brm (ATP-dependent helicase brm), Drosophila melanogaster

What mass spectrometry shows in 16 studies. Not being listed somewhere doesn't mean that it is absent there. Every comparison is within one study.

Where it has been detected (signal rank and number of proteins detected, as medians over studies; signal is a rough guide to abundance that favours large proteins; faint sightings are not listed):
- S2R+ cells | #480 of 4200 (1 study)
- prepupa | #1400 of 6900 (1 study)
- preblastoderm embryo extract | #910 of 2500 (1 study)
- larva | #1500 of 5000 (1 study)
- head | #1800 of 5300 (3 studies, 590 to 1900)
- testis | #3000 of 5700 (1 study)

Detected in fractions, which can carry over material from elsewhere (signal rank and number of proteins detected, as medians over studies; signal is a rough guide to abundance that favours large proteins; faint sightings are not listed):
- embryo, nuclear matrix | #93 of 1300 (1 study)
- embryo, nucleus | #360 of 3600 (1 study)
- Kc167 cells, nucleus | #370 of 3600 (1 study)
- ovarian somatic cells, chromatin | #190 of 690 (1 study)
- S2 cells, lipid droplets | #870 of 4100 (1 study)
- L2-4 cells, final pellet | #960 of 3300 (1 study)

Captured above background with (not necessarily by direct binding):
- cytosolic V5-TurboID vs lacZ without TurboID — NeutrAvidin pull-downs of biotinylated proteins from fat body of Drosophila melanogaster larvae 6 h after wing imaginal disc ablation — quantified only in cytosolic V5-TurboID (n=3)
- detour:GFP pull-down vs GFP alone — anti-GFP pull-downs from Drosophila S2 cells vs anti-GFP pull-downs from Drosophila S2 cells expressing GFP — 9.9× (n=3)
- hangover-GFP anti-GFP IP vs untagged control anti-GFP IP — nuclear extracts of Drosophila S2 cells — 5.5× (n=3)